**LOC_Os12g38920 (Heparanase-like protein 2, putative, expressed) in Oryza sativa**

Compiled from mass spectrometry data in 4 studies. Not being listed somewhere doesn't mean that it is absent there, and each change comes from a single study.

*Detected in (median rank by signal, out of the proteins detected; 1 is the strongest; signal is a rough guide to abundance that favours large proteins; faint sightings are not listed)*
anther | rank 1200 of 1700 (1 study)
leaf (Oryza sativa with Magnaporthe oryzae) | rank 1600 of 2300 (1 study)
leaf | rank 2300 of 4500 (2 studies, 1300 to 3200)
seedling | rank 2900 of 4200 (1 study)